## Sus scrofa RPS6KA5 – Ribosomal protein S6 kinase A5

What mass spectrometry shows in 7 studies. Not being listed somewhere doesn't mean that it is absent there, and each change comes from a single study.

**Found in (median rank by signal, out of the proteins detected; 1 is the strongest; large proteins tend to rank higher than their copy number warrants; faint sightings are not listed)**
caudate nucleus  #2000 of 5100 (1 study)
endometrium  #2000 of 5100 (1 study)
cerebral cortex  #2400 of 4600 (1 study)
lung  #2800 of 4600 (1 study)
lung  #3600 of 6100 (1 study)
pancreas  #4400 of 6900 (1 study)
pancreatic ductal organoids  #5700 of 8300 (1 study)

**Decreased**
longissimus dorsi muscle of large-body Lijiang pigs | 6 months vs 0 months old, large-body Lijiang pigs | 4.5-fold (n=3)
longissimus dorsi muscle of small-body Lijiang pigs | 6 months vs 0 months old, small-body Lijiang pigs | 3.7-fold (n=3)